# Serum polar metabolites in cachectic versus non-cachectic tumor-bearing mice at matched food intake (positive mode)

Male CD2F1 mice carried either the C26 colon carcinoma, which causes cachexia, or a colon tumor that does not. Both groups received the same restricted food ration from day 6, so differences are not explained by food intake. Serum was collected on day 12 and measured by targeted HILIC LC-MS in positive mode.

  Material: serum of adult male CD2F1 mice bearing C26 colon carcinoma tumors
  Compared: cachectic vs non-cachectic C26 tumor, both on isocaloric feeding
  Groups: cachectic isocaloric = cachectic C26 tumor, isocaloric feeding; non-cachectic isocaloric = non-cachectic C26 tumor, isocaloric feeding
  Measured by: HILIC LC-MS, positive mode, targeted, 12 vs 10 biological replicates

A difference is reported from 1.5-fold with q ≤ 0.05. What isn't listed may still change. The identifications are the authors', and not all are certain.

Of 57 compounds tested, 3 were higher and 4 lower in “cachectic isocaloric” than in “non-cachectic isocaloric”.

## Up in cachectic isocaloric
  Methylnicotinamide [2.4-fold, 12/12 agree]
  2-Aminobutyric acid or Dimethylglycine [1.8-fold, 12/12 agree]
  Kynurenine [1.5-fold, 11/12 agree]

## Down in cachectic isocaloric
  Guanidinosuccinic acid [2.5-fold, 9/10 agree]
  S-Adenosylhomocysteine [2.3-fold, 11/12 agree]
  Glutathione disulfide [1.6-fold, 11/12 agree]
  CAR 2:0 [1.5-fold, 12/12 agree]

Kynurenine and methylnicotinamide are higher in cachectic mice. These belong to the tryptophan-kynurenine route and nicotinamide clearance, both linked to systemic inflammation. S-adenosylhomocysteine, glutathione disulfide and acetylcarnitine are lower.